Title: Proteins co-purifying with tagged Naa15 from Chaetomium thermophilum mycelium compared with an untagged mock pull-out

Naa15 is the large auxiliary subunit of NatA, the N-terminal acetyltransferase that, with its catalytic subunit Naa10, acetylates the N-termini of nascent proteins as they leave the ribosome. Naa15 carrying a protein A–TEV–Flag tag was expressed from the native actin promoter in the thermophilic fungus Chaetomium thermophilum. Cleared mycelium lysates were bound to IgG Sepharose and eluted by TEV protease cleavage. Wild-type lysate put through the same purification served as the background control. In other organisms Naa50 binds NatA to form NatE, but in this study Naa50 was not enriched with Naa15, which suggests the Chaetomium Naa50 does not join NatA.

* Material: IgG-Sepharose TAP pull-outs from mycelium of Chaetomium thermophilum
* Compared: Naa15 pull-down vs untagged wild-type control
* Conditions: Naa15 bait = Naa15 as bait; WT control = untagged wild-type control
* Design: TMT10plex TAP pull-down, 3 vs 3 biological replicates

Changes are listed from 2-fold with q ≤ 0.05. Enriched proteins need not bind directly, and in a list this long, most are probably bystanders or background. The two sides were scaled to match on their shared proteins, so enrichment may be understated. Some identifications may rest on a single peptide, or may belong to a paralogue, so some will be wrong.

Of 1135 proteins compared, 103 were enriched.

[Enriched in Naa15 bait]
* Uncharacterized protein (CTHT_0074400): 50-fold, 3/3 agree
* N-acetyltransferase domain-containing protein (CTHT_0063490): 34-fold, 3/3 agree
* N-terminal acetyltransferase-like protein (CTHT_0031530): 31-fold, 3/3 agree
* Nascent polypeptide-associated complex subunit alpha-like UBA domain-containing protein (CTHT_0058830): 24-fold, 3/3 agree
* Putative FAD binding protein (CTHT_0003860): 23-fold, 3/3 agree
* Ubiquitin carboxyl-terminal hydrolase (CTHT_0063590): 12-fold, 3/3 agree
* RING-type domain-containing protein (CTHT_0046290): 11-fold, 3/3 agree
* F-box domain-containing protein (CTHT_0046600): 11-fold, 3/3 agree
* Nascent polypeptide-associated complex subunit alpha (CTHT_0014480): 9.3-fold, 3/3 agree
* Uncharacterized protein (CTHT_0025970): 8.7-fold, 3/3 agree
* 60S ribosomal protein L25-like protein (CTHT_0023650): 6.5-fold, 3/3 agree
* 60S ribosomal protein L10-like protein (CTHT_0063830): 6.3-fold, 3/3 agree
* 40S ribosomal protein S6 (CTHT_0005340): 6.1-fold, 3/3 agree
* 60S ribosomal protein L28-like protein (CTHT_0067510): 6-fold, 3/3 agree
* RNA helicase (Ski2)-like protein (CTHT_0011080): 5.8-fold, 3/3 agree
* 40S ribosomal protein S2-like protein (CTHT_0047910): 5.7-fold, 3/3 agree
* 40S ribosomal protein S14-like protein (CTHT_0071230): 5.6-fold, 3/3 agree
* 60S ribosomal protein L27 (CTHT_0002720): 5.6-fold, 3/3 agree
* 60S ribosomal protein L16-like protein (CTHT_0068840): 5.6-fold, 3/3 agree
* 60S ribosomal protein L2-like protein (CTHT_0023090): 5.5-fold, 3/3 agree
* YAG7-like dimerisation domain-containing protein (CTHT_0006480): 5.4-fold, 3/3 agree
* 40S ribosomal protein s15-like protein (CTHT_0009120): 5.2-fold, 3/3 agree
* 60S ribosomal protein L18 (CTHT_0045230): 5.2-fold, 3/3 agree
* Small ribosomal subunit protein eS1 (CTHT_0028780): 5-fold, 3/3 agree
* 60S ribosomal protein l9-like protein (CTHT_0009740): 5-fold, 3/3 agree
* Nascent polypeptide-associated complex subunit beta (CTHT_0014390): 5-fold, 3/3 agree
* 40S ribosomal protein S8 (CTHT_0005360): 4.9-fold, 3/3 agree
* Nucleoporin NUP192 (NUP192): 4.8-fold, 3/3 agree
* Ribosomal protein L37-like protein (CTHT_0011850): 4.8-fold, 3/3 agree
* 60S ribosomal protein l21-like protein (CTHT_0011760): 4.7-fold, 3/3 agree
* 60S ribosomal protein L36 (CTHT_0066200): 4.5-fold, 3/3 agree
* 40S ribosomal protein S13-like protein (CTHT_0003530): 4.5-fold, 3/3 agree
* 40S ribosomal protein S7-like protein (CTHT_0021240): 4.4-fold, 3/3 agree
* Ribosomal protein P0-like protein (CTHT_0067070): 4.4-fold, 3/3 agree
* Putative cytoplasm protein (CTHT_0005640): 4.3-fold, 3/3 agree
* 40S ribosomal protein s9-like protein (CTHT_0011770): 4.3-fold, 3/3 agree
* Ribosomal protein L15 (CTHT_0002100): 4.2-fold, 3/3 agree
* Superkiller protein 3 (CTHT_0016910): 4.2-fold, 3/3 agree
* 60S ribosomal protein L3-like protein (CTHT_0004490): 4.1-fold, 3/3 agree
* 40S ribosomal protein s23-like protein (CTHT_0005070): 4.1-fold, 3/3 agree
* 40S ribosomal protein S22-like protein (CTHT_0070090): 4.1-fold, 3/3 agree
* Small ribosomal subunit protein uS2 (CTHT_0006550): 4.1-fold, 3/3 agree
* 60S ribosomal protein l30-like protein (CTHT_0063820): 4-fold, 3/3 agree
* Putative SCP160 protein (CTHT_0044100): 4-fold, 3/3 agree
* 60S ribosomal protein l33-like protein (CTHT_0057640): 4-fold, 3/3 agree
* 40S ribosomal protein S26-like protein (CTHT_0018830): 3.9-fold, 3/3 agree
* 60S ribosomal protein l7-like protein (CTHT_0071220): 3.9-fold, 3/3 agree
* Mitochondrial import receptor subunit-like protein (CTHT_0062880): 3.9-fold, 3/3 agree
* 40S ribosomal protein S17-like protein (CTHT_0037790): 3.8-fold, 3/3 agree
* 60S ribosomal protein L14-like protein (CTHT_0014490): 3.8-fold, 3/3 agree
* Ribosomal protein s27-like protein (CTHT_0014630): 3.8-fold, 3/3 agree
* 40S ribosomal protein S3-like protein (CTHT_0026360): 3.7-fold, 3/3 agree
* Probable endonuclease LCL3 (CTHT_0013430): 3.7-fold, 3/3 agree
* 40S ribosomal protein S4-like protein (CTHT_0012920): 3.7-fold, 3/3 agree
* Putative guanine nucleotide-binding protein (CTHT_0047160): 3.7-fold, 3/3 agree
* Large ribosomal subunit protein uL18 (HT_0063640): 3.6-fold, 3/3 agree
* 60S ribosomal protein L22-like protein (CTHT_0052850): 3.5-fold, 3/3 agree
* 40S ribosomal protein S16-like protein (CTHT_0054540): 3.4-fold, 3/3 agree
* 40S ribosomal protein S11-like protein (CTHT_0060290): 3.4-fold, 3/3 agree
* 60S ribosomal protein L24-like protein (CTHT_0014380): 3.4-fold, 3/3 agree
* Squalene monooxygenase (CTHT_0032780): 3.3-fold, 3/3 agree
* GRIP domain-containing protein (CTHT_0011310): 3.3-fold, 3/3 agree
* 60S ribosomal protein l17-like protein (CTHT_0067970): 3.3-fold, 3/3 agree
* Putative heat shock protein (CTHT_0021290): 3.3-fold, 3/3 agree
* 60S ribosomal protein L26-like protein (CTHT_0007360): 3.2-fold, 3/3 agree
* HTH La-type RNA-binding domain-containing protein (CTHT_0009940): 3.2-fold, 3/3 agree
* 60S ribosomal protein L4-like protein (CTHT_0061540): 3.2-fold, 3/3 agree
* Putative ribosomal protein (CTHT_0026460): 3.2-fold, 3/3 agree
* 60S ribosomal protein L38-like protein (CTHT_0065470): 3.2-fold, 3/3 agree
* Putative 60S ribosomal protein (CTHT_0059140): 3.2-fold, 3/3 agree
* 40S ribosomal protein S21-like protein (CTHT_0074200): 3.2-fold, 3/3 agree
* 60S ribosomal protein L43-like protein (CTHT_0026110): 3.1-fold, 3/3 agree
* Ribosomal protein (CTHT_0023560): 3.1-fold, 3/3 agree
* Ribosomal protein L19 (CTHT_0047080): 3.1-fold, 3/3 agree
* 60S ribosomal protein L13 (CTHT_0045000): 3.1-fold, 3/3 agree
* Large ribosomal subunit protein uL5 (HT_0072970): 3-fold, 3/3 agree
* 60S ribosomal protein L8-like protein (CTHT_0042550): 3-fold, 3/3 agree
* 60S ribosomal protein l23-like protein (CTHT_0074440): 2.9-fold, 3/3 agree
* Phosphoinositide-specific phospholipase C-like protein (CTHT_0023720): 2.9-fold, 3/3 agree
* Acyl-CoA desaturase 1-like protein (CTHT_0029500): 2.9-fold, 3/3 agree
* 40S ribosomal protein S12 (CTHT_0070080): 2.8-fold, 3/3 agree
* 40S ribosomal protein S20-like protein (CTHT_0020000): 2.8-fold, 3/3 agree
* 60S ribosomal protein L44-like protein (CTHT_0055350): 2.8-fold, 3/3 agree
* RNA polymerase II degradation factor 1 (CTHT_0035110): 2.8-fold, 3/3 agree
* Pre-rRNA-processing protein PNO1 (PNO1): 2.8-fold, 3/3 agree
* 40S ribosomal protein s10-like protein (CTHT_0002610): 2.8-fold, 3/3 agree
* 40S ribosomal protein s5-like protein (CTHT_0015350): 2.7-fold, 3/3 agree
* Uncharacterized protein (CTHT_0000170): 2.7-fold, 3/3 agree
* 60S ribosomal protein L36 (CTHT_0054170): 2.7-fold, 3/3 agree
* Calponin-homology (CH) domain-containing protein (CTHT_0005040): 2.7-fold, 3/3 agree
* Phosphatidylinositol 3-kinase-like protein (CTHT_0046380): 2.6-fold, 3/3 agree
* 60S ribosomal protein L32-like protein (CTHT_0027000): 2.5-fold, 3/3 agree
* Small ribosomal subunit protein mS35 mitochondrial conserved domain-containing protein (CTHT_0045060): 2.4-fold, 3/3 agree
* L-asparaginase-like protein (CTHT_0041660): 2.4-fold, 3/3 agree
* 60S ribosomal protein L12-like protein (CTHT_0066380): 2.4-fold, 3/3 agree
* Ribosomal protein l34-like protein (CTHT_0071430): 2.3-fold, 3/3 agree
* GYF domain-containing protein (CTHT_0064880): 2.2-fold, 3/3 agree
* 60S ribosomal protein L6 (CTHT_0009640): 2.2-fold, 3/3 agree
* Ribosomal protein L35-like protein (CTHT_0009650): 2.2-fold, 3/3 agree
* P1529_JW: 2.2-fold, 3/3 agree
* Carbonic anhydrase (CTHT_0017790): 2.1-fold, 3/3 agree
* Uncharacterized protein (CTHT_0056830): 2.1-fold, 3/3 agree
* 40S ribosomal protein s25-like protein (CTHT_0015340): 2.1-fold, 3/3 agree

The catalytic subunit Naa10 (CTHT_0063490) and the NatA-associated chaperone HypK (CTHT_0058830, annotated as a nascent polypeptide-associated complex alpha-like UBA protein) rank just beside the bait. Also near the top are an uncharacterized, ribonuclease E-like protein (CTHT_0074400) and a ubiquitin carboxyl-terminal hydrolase. The many ribosomal proteins and nascent polypeptide-associated complex subunits enriched to a lesser degree fit NatA's binding to ribosomes, but some may reflect ribosomes carried along nonspecifically.